# Canis lupus IQGAP1, IQ motif containing GTPase activating protein 1

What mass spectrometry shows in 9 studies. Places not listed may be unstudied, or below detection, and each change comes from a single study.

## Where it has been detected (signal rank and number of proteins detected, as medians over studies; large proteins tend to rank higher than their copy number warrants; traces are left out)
mammary tumor — no. 72 of 2000 (1 study)
MDCK cells (Canis lupus familiaris with Influenza A virus) — no. 80 of 1300 (1 study)
SI-6 cells (Canis lupus familiaris with Influenza A virus) — no. 91 of 1300 (1 study)
endothelial colony-forming cells — no. 340 of 7200 (1 study)

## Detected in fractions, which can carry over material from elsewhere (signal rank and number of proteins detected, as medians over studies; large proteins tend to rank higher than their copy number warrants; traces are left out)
adipose-derived mesenchymal stem cells, culture medium — no. 88 of 770 (1 study)
distal colon, mucus — no. 200 of 3600 (1 study)
MDCK cells, extracellular vesicles — no. 94 of 680 (2 studies, 19 to 170)
proximal colon, mucus — no. 230 of 3200 (1 study)
ileum, mucus — no. 260 of 3100 (1 study)
jejunum, mucus — no. 280 of 3500 (1 study)
cecum, mucus — no. 290 of 2700 (1 study)
duodenum, mucus — no. 320 of 3300 (1 study)
dog uterine stromal cells, extracellular vesicles — no. 440 of 2200 (1 study)

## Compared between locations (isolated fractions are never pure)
SEC fraction 3 vs SEC fraction 5 [pooled cerebrospinal fluid from dogs]: 28× higher (n=3)